# Isca2 – Iron-sulfur cluster assembly 2 homolog mitochondrial, Mesocricetus auratus [A0A1U7RDE8]

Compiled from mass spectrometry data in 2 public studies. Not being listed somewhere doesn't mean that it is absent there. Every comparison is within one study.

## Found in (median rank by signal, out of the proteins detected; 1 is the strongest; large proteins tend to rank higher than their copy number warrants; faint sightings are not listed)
- inferior colliculus	rank 1600 of 5000 (1 study)
- BHK-21 cells	rank 3600 of 7000 (1 study)

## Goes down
- 4 °C cold exposure vs 37 °C [hamster BHK-21 fibroblast cells]: 1.4× (n=4)